## Ser-Gln

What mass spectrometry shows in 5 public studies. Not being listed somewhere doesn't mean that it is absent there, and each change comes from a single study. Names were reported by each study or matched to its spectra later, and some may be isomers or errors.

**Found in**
* cultured cells (Eggerthella lenta) | 1 study
* cultured cells (Fusobacterium nucleatum) | 1 study
* jejunum lumen (Homo sapiens) | 1 study
* intestinal lumen (Homo sapiens) | 1 study
* stool (Homo sapiens) | 1 study
* A549 cells (Homo sapiens) | 1 study
* cecal contents (Mus musculus) | 1 study
* cecal contents (Mus musculus with Eggerthella lenta) | 1 study
* large intestine contents (Mus musculus) | 1 study
* large intestine contents (Mus musculus with Eggerthella lenta) | 1 study
* small intestine contents (Mus musculus) | 1 study
* small intestine contents (Mus musculus with Eggerthella lenta) | 1 study

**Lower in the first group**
* anaerobic liquid cultures of Eggerthella lenta (cells and medium) | 48 h vs 6 h of growth in BHI-R medium | 1.9× (n=3)
* anaerobic liquid cultures of Eggerthella lenta (cells and medium) | 48 h vs 6 h of growth in Gifu-R medium | 1.9× (n=3)
* anaerobic liquid cultures of Eggerthella lenta (cells and medium) | 48 h vs 6 h of growth in Mega-R medium | 2× (n=3)